## Saccharomyces cerevisiae SCC4 (MAU2 chromatid cohesion factor homolog)

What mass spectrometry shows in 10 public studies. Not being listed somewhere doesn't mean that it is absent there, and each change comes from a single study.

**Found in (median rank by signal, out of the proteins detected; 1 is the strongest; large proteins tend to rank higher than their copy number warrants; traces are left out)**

cultured cells | rank 2000 of 3400 (8 studies, middle half 1300 to 2300)

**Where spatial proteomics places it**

nucleus | yeast cells

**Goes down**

nitrogen limitation (C/N 50) vs carbon limitation [Saccharomyces cerevisiae chemostat cultures at dilution rate 0.2 per hour]: 1.3x (n=2)
desiccated and rehydrated soluble fraction vs total lysate [clarified lysate of Saccharomyces cerevisiae BY4742 cells from log-phase culture]: 1.9x (n=3)